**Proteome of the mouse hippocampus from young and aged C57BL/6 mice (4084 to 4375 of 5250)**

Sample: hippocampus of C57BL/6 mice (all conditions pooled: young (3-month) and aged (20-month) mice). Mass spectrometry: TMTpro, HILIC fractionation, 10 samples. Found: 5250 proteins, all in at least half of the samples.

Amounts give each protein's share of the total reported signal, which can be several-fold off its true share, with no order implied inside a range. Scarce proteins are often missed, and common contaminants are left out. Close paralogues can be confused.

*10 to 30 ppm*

| gene | accession | description |
| --- | --- | --- |
| Abca5 | Q8K448 | Cholesterol transporter ABCA5 |
| Abca8b/Abca9 | Q8K440 | ABC-type organic anion transporter ABCA8B |
| Abcc4 | E9Q236 | ATP-binding cassette sub-family C member 4 |
| Abl1 | P00520 | Tyrosine-protein kinase ABL1 |
| Acad10 | Q8K370 | Acyl-CoA dehydrogenase family member 10 |
| Acap3 | Q6NXL5 | Arf-GAP with coiled-coil, ANK repeat and PH domain-containing protein |
| Acbd5 | Q5XG73 | Acyl-CoA-binding domain-containing protein 5 |
| Acox3 | Q9EPL9 | Peroxisomal acyl-coenzyme A oxidase 3 |
| Adora1 | Q60612 | Adenosine receptor A1 |
| Aif1 | O70200 | Allograft inflammatory factor 1 |
| Akt1s1 | Q9D1F4 | Proline-rich AKT1 substrate 1 |
| Aldoart2 | A6ZI47 | Fructose-bisphosphate aldolase |
| Ano10 | Q8BH79 | Anoctamin-10 |
| Apoa2 | P09813 | Apolipoprotein A-II |
| Arhgef26 | D3YYY8 | Rho guanine nucleotide exchange factor 26 |
| Arhgef28 | P97433 | Rho guanine nucleotide exchange factor 28 |
| Arih2 | Q9Z1K6 | E3 ubiquitin-protein ligase ARIH2 |
| Arl6ip4 | Q9JM93 | ADP-ribosylation factor-like protein 6-interacting protein 4 |
| Arpp19 | P56212 | cAMP-regulated phosphoprotein 19 |
| Atg9a | Q68FE2 | Autophagy-related protein 9A |
| B3glct | Q8BHT6 | Beta-1,3-glucosyltransferase |
| Bace1 | P56818 | Beta-secretase 1 |
| Bag2 | Q91YN9 | BAG family molecular chaperone regulator 2 |
| Banf1 | O54962 | Barrier-to-autointegration factor |
| Bcap29 | Q61334 | B-cell receptor-associated protein 29 |
| Bckdhb | Q6P3A8 | 2-oxoisovalerate dehydrogenase subunit beta, mitochondrial |
| Bgn | P28653 | Biglycan |
| Bnip1 | Q6QD59 | Vesicle transport protein SEC20 |
| Bop1 | P97452 | Ribosome biogenesis protein BOP1 |
| Brd3 | Q8K2F0 | Bromodomain-containing protein 3 |
| Bri3bp | Q8BXV2 | BRI3-binding protein |
| C9orf72 | Q6DFW0 | Guanine nucleotide exchange factor C9orf72 homolog |
| Capg | P24452 | Macrophage-capping protein |
| Carmil3 | Q3UFQ8 | Capping protein, Arp2/3 and myosin-I linker protein 3 |
| Cct6b | Q61390 | T-complex protein 1 subunit zeta-2 |
| Cd109 | Q8R422 | CD109 antigen |
| Cdkn2aip | Q8BI72 | CDKN2A-interacting protein |
| Cfap36 | Q8C6E0 | Cilia- and flagella-associated protein 36 |
| Cisd2 | Q9CQB5 | CDGSH iron-sulfur domain-containing protein 2 |
| Clcn2 | Q9R0A1 | Chloride channel protein 2 |
| Clcn6 | O35454 | H(+)/Cl(-) exchange transporter 6 |
| Clec2l | P0C7M9 | C-type lectin domain family 2 member L |
| Clvs1 | Q9D4C9 | Clavesin-1 |
| Clvs2 | Q8BG92 | Clavesin-2 |
| Cnot10 | Q8BH15 | CCR4-NOT transcription complex subunit 10 |
| Cobll1 | Q3UMF0 | Cordon-bleu protein-like 1 |
| Col6a1 | Q04857 | Collagen alpha-1(VI) chain |
| Commd9 | Q8K2Q0 | COMM domain-containing protein 9 |
| Copz1 | P61924 | Coatomer subunit zeta-1 |
| Cox7c | P17665 | Cytochrome c oxidase subunit 7C, mitochondrial |
| Csdc2 | Q91YQ3 | Cold shock domain-containing protein C2 |
| Csnk1e | Q9JMK2 | Casein kinase I isoform epsilon |
| Ctps2 | P70303 | CTP synthase 2 |
| Ctsf | Q9R013 | Cathepsin F |
| Ctss | O70370 | Cathepsin S |
| Cx3cl1 | O35188 | Fractalkine |
| Cyp51a1 | Q8K0C4 | Lanosterol 14-alpha demethylase |
| Cyth1 | Q9QX11 | Cytohesin-1 |
| D17h6s53e | Q9Z1R4 | Uncharacterized protein C6orf47 homolog |
| Dcaf11 | Q91VU6 | DDB1- and CUL4-associated factor 11 |
| Dcn | P28654 | Decorin |
| Dhrs7 | Q9CXR1 | Dehydrogenase/reductase SDR family member 7 |
| Doc2a | Q7TNF0 | Double C2-like domain-containing protein alpha |
| Dop1b | Q3UHQ6 | Protein DOP1B |
| Dtnb | O70585 | Dystrobrevin beta |
| Eif2b1 | Q99LC8 | Translation initiation factor eIF2B subunit alpha |
| Elmod1 | Q3V1U8 | ELMO domain-containing protein 1 |
| Eml6 | Q5SQM0 | Echinoderm microtubule-associated protein-like 6 |
| Eno3 | P21550 | Beta-enolase |
| Enpp4 | Q8BTJ4 | Bis(5'-adenosyl)-triphosphatase enpp4 |
| Epha6 | Q62413 | Ephrin type-A receptor 6 |
| Erap1 | Q9EQH2 | Endoplasmic reticulum aminopeptidase 1 |
| Erbb4 | Q61527 | Receptor tyrosine-protein kinase erbB-4 |
| Ergic2 | Q9CR89 | Endoplasmic reticulum-Golgi intermediate compartment protein 2 |
| Erh | P84089 | Enhancer of rudimentary homolog |
| Fads2 | Q9Z0R9 | Acyl-CoA 6-desaturase |
| Fam120b | Q6RI63 | Constitutive coactivator of peroxisome proliferator-activated receptor gamma |
| Fbxo42 | Q6PDJ6 | F-box only protein 42 |
| Fermt3 | Q8K1B8 | Fermitin family homolog 3 |
| Fgd4 | Q91ZT5 | FYVE, RhoGEF and PH domain-containing protein 4 |
| Foxk1 | P42128 | Forkhead box protein K1 |
| Frmd4a | Q8BIE6 | FERM domain-containing protein 4A |
| Frmd5 | Q6P5H6 | FERM domain-containing protein 5 |
| Frmd8 | Q3UFK8 | FERM domain-containing protein 8 |
| Fsip2 | A2ARZ3 | Fibrous sheath-interacting protein 2 |
| Gab2 | Q9Z1S8 | GRB2-associated-binding protein 2 |
| Galc | P54818 | Galactocerebrosidase |
| Galns | Q571E4 | N-acetylgalactosamine-6-sulfatase |
| Galnt2 | Q6PB93 | Polypeptide N-acetylgalactosaminyltransferase 2 |
| Gas2l1 | Q8JZP9 | GAS2-like protein 1 |
| Gatb | Q99JT1 | Glutamyl-tRNA(Gln) amidotransferase subunit B, mitochondrial |
| Gcat | O88986 | 2-amino-3-ketobutyrate coenzyme A ligase, mitochondrial |
| Gdap2 | Q9DBL2 | Ganglioside-induced differentiation-associated protein 2 |
| Gdpgp1 | Q3TLS3 | GDP-D-glucose phosphorylase 1 |
| Glb1 | P23780 | Beta-galactosidase |
| Gnal | Q8CGK7 | Guanine nucleotide-binding protein G(olf) subunit alpha |
| Gng12 | Q9DAS9 | Guanine nucleotide-binding protein G(I)/G(S)/G(O) subunit gamma-12 |
| Golga7 | Q91W53 | Golgin subfamily A member 7 |
| Gosr1 | O88630 | Golgi SNAP receptor complex member 1 |
| Gpaa1 | Q9WTK3 | GPI-anchor transamidase component GPAA1 |
| Gpr89 | Q8BS95 | Golgi pH regulator |
| Gprin3 | Q8BWS5 | G protein-regulated inducer of neurite outgrowth 3 |
| Grcc10 | O35127 | Protein C10 |
| Grk3 | Q3UYH7 | G protein-coupled receptor kinase 3 |
| Grm4 | Q68EF4 | Metabotropic glutamate receptor 4 |
| Grsf1 | Q8C5Q4 | G-rich sequence factor 1 |
| Gsdme | Q9Z2D3 | Gasdermin-E |
| Gtf2a1 | Q99PM3 | Transcription initiation factor IIA subunit 1 |
| H1-1 | P43275 | Histone H1.1 |
| H2ac15 | Q8CGP7 | Histone H2A type 1-K |
| Hapln3 | Q80WM5 | Hyaluronan and proteoglycan link protein 3 |
| Hecw1 | Q8K4P8 | E3 ubiquitin-protein ligase HECW1 |
| Hint2 | Q9D0S9 | Adenosine 5'-monophosphoramidase HINT2 |
| Hras | Q61411 | GTPase HRas |
| Hspa14 | Q99M31 | Heat shock 70 kDa protein 14 |
| Il33 | Q8BVZ5 | Interleukin-33 |
| Inpp5b | Q8K337 | Type II inositol 1,4,5-trisphosphate 5-phosphatase |
| Insr | P15208 | Insulin receptor |
| Ipcef1 | Q5DU31 | Interactor protein for cytohesin exchange factors 1 |
| Iqcb1 | Q8BP00 | IQ calmodulin-binding motif-containing protein 1 |
| Irf3 | P70671 | Interferon regulatory factor 3 |
| Isy1 | Q69ZQ2 | Pre-mRNA-splicing factor ISY1 homolog |
| Itga1 | Q3V3R4 | Integrin alpha-1 |
| Iws1 | Q8C1D8 | Protein IWS1 homolog |
| Jpt2 | Q6PGH2 | Jupiter microtubule associated homolog 2 |
| Kcnb2 | A6H8H5 | Potassium voltage-gated channel subfamily B member 2 |
| Kcnc1 | P15388 | Voltage-gated potassium channel KCNC1 |
| Kcnc3 | Q63959 | Voltage-gated potassium channel KCNC3 |
| Kcnip3 | Q9QXT8 | Calsenilin |
| Kcnj4 | P52189 | Inward rectifier potassium channel 4 |
| Kctd4 | Q9D7X1 | BTB/POZ domain-containing protein KCTD4 |
| Kiaa0319l | Q8K135 | Dyslexia-associated protein KIAA0319-like protein |
| Klc4 | Q9DBS5 | Kinesin light chain 4 |
| Lamtor3 | O88653 | Ragulator complex protein LAMTOR3 |
| Lrrc8c | Q8R502 | Volume-regulated anion channel subunit LRRC8C |
| Lrrfip2 | Q91WK0 | Leucine-rich repeat flightless-interacting protein 2 |
| Lsm14b | Q8CGC4 | Protein LSM14 homolog B |
| Magee1 | Q6PCZ4 | Melanoma-associated antigen E1 |
| Maip1 | Q8BHE8 | m-AAA protease-interacting protein 1, mitochondrial |
| Map2k7 | Q8CE90 | Dual specificity mitogen-activated protein kinase kinase 7 |
| Map3k5 | O35099 | Mitogen-activated protein kinase kinase kinase 5 |
| Map4k5 | Q8BPM2 | Mitogen-activated protein kinase kinase kinase kinase 5 |
| Mapk8ip1 | Q9WVI9 | C-Jun-amino-terminal kinase-interacting protein 1 |
| Mef2d | Q63943 | Myocyte-specific enhancer factor 2D |
| Mettl26 | Q9DCS2 | Methyltransferase-like 26 |
| Mfsd6 | Q8CBH5 | Major facilitator superfamily domain-containing protein 6 |
| Miga1 | Q4QQM5 | Mitoguardin 1 |
| Mmgt1 | Q8K273 | ER membrane protein complex subunit 5 |
| Mocs3 | A2BDX3 | Adenylyltransferase and sulfurtransferase MOCS3 |
| Mpped2 | Q9CZJ0 | Metallophosphoesterase MPPED2 |
| Mrpl19 | Q9D338 | Large ribosomal subunit protein bL19m |
| Mrpl2 | Q9D773 | Large ribosomal subunit protein uL2m |
| Mrpl40 | Q9Z2Q5 | Large ribosomal subunit protein mL40 |
| Mrpl45 | Q9D0Q7 | Large ribosomal subunit protein mL45 |
| Mrpl9 | Q99N94 | Large ribosomal subunit protein bL9m |
| Mrps30 | Q9D0G0 | Large ribosomal subunit protein mL65 |
| Mrs2 | Q5NCE8 | Magnesium transporter MRS2 homolog, mitochondrial |
| Msmo1 | Q9CRA4 | Methylsterol monooxygenase 1 |
| mt-Nd2 | P03893 | NADH-ubiquinone oxidoreductase chain 2 |
| Mtcl2 | E1U8D0 | Microtubule cross-linking factor 2 |
| Mtr | A6H5Y3 | Methionine synthase |
| Mtres1 | Q9CQF4 | Mitochondrial transcription rescue factor 1 |
| Naa30 | Q8CES0 | N-alpha-acetyltransferase 30 |
| Naaa | Q9D7V9 | N-acylethanolamine-hydrolyzing acid amidase |
| Nagk | Q9QZ08 | N-acetyl-D-glucosamine kinase |
| Nap1l5 | Q9JJF0 | Nucleosome assembly protein 1-like 5 |
| Ncor1 | Q60974 | Nuclear receptor corepressor 1 |
| Nkiras1 | Q8CEC5 | NF-kappa-B inhibitor-interacting Ras-like protein 1 |
| Nlgn4l | B0F2B4 | Neuroligin 4-like |
| Nme3 | Q9WV85 | Nucleoside diphosphate kinase 3 |
| Nop2 | Q922K7 | 28S rRNA (cytosine-C(5))-methyltransferase |
| Nub1 | P54729 | NEDD8 ultimate buster 1 |
| Nudt21 | Q9CQF3 | Cleavage and polyadenylation specificity factor subunit 5 |
| Nup160 | Q9Z0W3 | Nuclear pore complex protein Nup160 |
| Nup37 | Q9CWU9 | Nucleoporin Nup37 |
| Nup54 | Q8BTS4 | Nuclear pore complex protein Nup54 |
| Nup58 | Q8R332 | Nucleoporin p58/p45 |
| Optn | Q8K3K8 | Optineurin |
| Ostf1 | Q62422 | Osteoclast-stimulating factor 1 |
| Paf1 | Q8K2T8 | RNA polymerase II-associated factor 1 homolog |
| Pag1 | Q3U1F9 | Phosphoprotein associated with glycosphingolipid-enriched microdomains 1 |
| Parl | Q5XJY4 | Presenilin-associated rhomboid-like protein, mitochondrial |
| Pcbd1 | P61458 | Pterin-4-alpha-carbinolamine dehydratase |
| Pcdh7 | E9Q2S0 | Protocadherin 7 |
| Pdcd4 | Q61823 | Programmed cell death protein 4 |
| Pfdn6 | Q03958 | Prefoldin subunit 6 |
| Pgls | Q9CQ60 | 6-phosphogluconolactonase |
| Phactr2 | B1AVN9 | Phosphatase and actin regulator |
| Phf6 | Q9D4J7 | PHD finger protein 6 |
| Phldb1 | Q6PDH0 | Pleckstrin homology-like domain family B member 1 |
| Pitpnm3 | Q3UHE1 | Membrane-associated phosphatidylinositol transfer protein 3 |
| Pja1 | O55176 | E3 ubiquitin-protein ligase Praja-1 |
| Pja2 | Q80U04 | E3 ubiquitin-protein ligase Praja-2 |
| Pkig | O70139 | cAMP-dependent protein kinase inhibitor gamma |
| Plcxd3 | Q8BLJ3 | PI-PLC X domain-containing protein 3 |
| Plekha1 | Q8BUL6 | Pleckstrin homology domain-containing family A member 1 |
| Pltp | P55065 | Phospholipid transfer protein |
| Pnpla6 | Q3TRM4 | Patatin-like phospholipase domain-containing protein 6 |
| Pogz | Q8BZH4 | Pogo transposable element with ZNF domain |
| Ppil3 | Q9D6L8 | Peptidyl-prolyl cis-trans isomerase-like 3 |
| Ppp6r1 | Q7TSI3 | Serine/threonine-protein phosphatase 6 regulatory subunit 1 |
| Prcc | Q9EQC8 | Papillary Renal Cell carcinoma (Translocation-associated) |
| Prmt3 | Q922H1 | Protein arginine N-methyltransferase 3 |
| Psme2 | P97372 | Proteasome activator complex subunit 2 |
| Ptges2 | Q8BWM0 | Prostaglandin E synthase 2 |
| Ptpmt1 | Q66GT5 | Phosphatidylglycerophosphatase and protein-tyrosine phosphatase 1 |
| Pxn | Q8VI36 | Paxillin |
| Q8K207 | Q8K207 | Uncharacterized protein C1orf21 homolog |
| Rab30 | Q923S9 | Ras-related protein Rab-30 |
| Rab3ip | Q68EF0 | Rab-3A-interacting protein |
| Rabep2 | Q91WG2 | Rab GTPase-binding effector protein 2 |
| Rap2c | Q8BU31 | Ras-related protein Rap-2c |
| Rars2 | Q3U186 | Probable arginine--tRNA ligase, mitochondrial |
| Rbbp5 | Q8BX09 | Retinoblastoma-binding protein 5 |
| Rem2 | Q8VEL9 | GTP-binding protein REM 2 |
| Rit2 | P70425 | GTP-binding protein Rit2 |
| Rmdn1 | Q9DCV4 | Regulator of microtubule dynamics protein 1 |
| Rnf141 | Q99MB7 | RING finger protein 141 |
| Rnf31 | Q924T7 | E3 ubiquitin-protein ligase RNF31 |
| Rpl39 | P62892 | Large ribosomal subunit protein eL39 |
| Rprd1a | Q8VDS4 | Regulation of nuclear pre-mRNA domain-containing protein 1A |
| Rps6ka3 | P18654 | Ribosomal protein S6 kinase alpha-3 |
| Rps6kc1 | Q8BLK9 | Ribosomal protein S6 kinase delta-1 |
| Rrp12 | Q6P5B0 | RRP12-like protein |
| Rufy2 | Q8R4C2 | RUN and FYVE domain-containing protein 2 |
| Rusf1 | Q91W34 | RUS family member 1 |
| Sbf2 | E9PXF8 | Myotubularin-related protein 13 |
| Scamp4 | Q9JKV5 | Secretory carrier-associated membrane protein 4 |
| Sdf4 | Q61112 | 45 kDa calcium-binding protein |
| Selenoo | Q9DBC0 | Protein adenylyltransferase SelO, mitochondrial |
| Sema4b | Q62179 | Semaphorin-4B |
| Senp3 | Q9EP97 | Sentrin-specific protease 3 |
| Serpina1d | Q00897 | Alpha-1-antitrypsin 1-4 |
| Sgsm2 | Q80U12 | Small G protein signaling modulator 2 |
| Sh2d5 | Q8JZW5 | SH2 domain-containing protein 5 |
| Shisa9 | Q9CZN4 | Protein shisa-9 |
| Sidt1 | Q6AXF6 | SID1 transmembrane family member 1 |
| Slc25a20 | Q9Z2Z6 | Mitochondrial carnitine/acylcarnitine carrier protein |
| Slc25a24 | Q8BMD8 | Mitochondrial adenyl nucleotide antiporter SLC25A24 |
| Slc6a15 | Q8BG16 | Sodium-dependent neutral amino acid transporter B(0)AT2 |
| Smad3 | Q8BUN5 | Mothers against decapentaplegic homolog 3 |
| Smndc1 | Q8BGT7 | Survival of motor neuron-related-splicing factor 30 |
| Snrpc | Q62241 | U1 small nuclear ribonucleoprotein C |
| Snrpd3 | P62320 | Small nuclear ribonucleoprotein Sm D3 |
| Sox2/Sox14/Sox21/… | P48432 | Transcription factor SOX-2 |
| Sparc | P07214 | SPARC |
| Spire1 | Q52KF3 | Protein spire homolog 1 |
| Srebf2 | Q3U1N2 | Sterol regulatory element-binding protein 2 |
| Sun1 | Q9D666 | SUN domain-containing protein 1 |
| Surf1 | P09925 | Surfeit locus protein 1 |
| Sybu | Q8BHS8 | Syntabulin |
| Syt13 | Q9EQT6 | Synaptotagmin-13 |
| Szrd1 | Q6NXN1 | SUZ RNA-binding domain-containing |
| Tango2 | P54797 | Transport and Golgi organization 2 homolog |
| Tbl2 | Q9R099 | Transducin beta-like protein 2 |
| Tbr1/Eomes | Q64336 | T-box brain protein 1 |
| Thnsl2 | Q80W22 | Threonine synthase-like 2 |
| Thtpa | Q8JZL3 | Thiamine-triphosphatase |
| Thumpd3 | P97770 | tRNA (guanine(6)-N(2))-methyltransferase THUMP3 |
| Tia1 | P52912 | Cytotoxic granule associated RNA binding protein TIA1 |
| Timm13 | P62075 | Mitochondrial import inner membrane translocase subunit Tim13 |
| Timm29 | Q8BGX2 | Mitochondrial import inner membrane translocase subunit Tim29 |
| Tmem121b | Q99MX7 | Transmembrane protein 121B |
| Tmem165 | P52875 | Putative divalent cation/proton antiporter TMEM165 |
| Tmem209 | Q8BRG8 | Transmembrane protein 209 |
| Tmem35a | Q9D328 | Novel acetylcholine receptor chaperone |
| Tnfaip8l3 | Q3TBL6 | Tumor necrosis factor alpha-induced protein 8-like protein 3 |
| Tpmt | O55060 | Thiopurine S-methyltransferase |
| Trappc1 | Q5NCF2 | Trafficking protein particle complex subunit 1 |
| Trhde | Q8K093 | Thyrotropin-releasing hormone-degrading ectoenzyme |
| Tspan7 | Q62283 | Tetraspanin-7 |
| Tstd3 | Q9D0B5 | Thiosulfate sulfurtransferase/rhodanese-like domain-containing protein 3 |
| Tuba1a | P68369 | Tubulin alpha-1A chain |
| Txndc9 | Q9CQ79 | Thioredoxin domain-containing protein 9 |
| Ube2d3 | P61079 | Ubiquitin-conjugating enzyme E2 D3 |
| Ube2v2 | Q9D2M8 | Ubiquitin-conjugating enzyme E2 variant 2 |
| Ubtd2/Ubtd1 | Q6PGH0 | Ubiquitin domain-containing protein 2 |
| Uqcc1 | Q9CWU6 | Ubiquinol-cytochrome c reductase complex assembly factor 1 |
| Uqcr10 | Q8R1I1 | Cytochrome b-c1 complex subunit 9 |
| Vps37b | Q8R0J7 | Vacuolar protein sorting-associated protein 37B |
| Wdr54 | Q9R0D8 | WD repeat-containing protein 54 |
| Wdr59 | Q8C0M0 | GATOR2 complex protein WDR59 |
| Wwc1 | Q5SXA9 | Protein KIBRA |
| Wwox | Q91WL8 | WW domain-containing oxidoreductase |
| Wwp1 | Q8BZZ3 | NEDD4-like E3 ubiquitin-protein ligase WWP1 |
| Wwp2 | Q9DBH0 | NEDD4-like E3 ubiquitin-protein ligase WWP2 |
| Xpr1 | Q9Z0U0 | Solute carrier family 53 member 1 |
| Yes1 | Q04736 | Tyrosine-protein kinase Yes |
| Zbtb8os | Q505B7 | Protein archease |
| Zfand2b | Q91X58 | AN1-type zinc finger protein 2B |
| Znf365 | Q8BG89 | Protein ZNF365 |
| Znrd2 | P56873 | Protein ZNRD2 |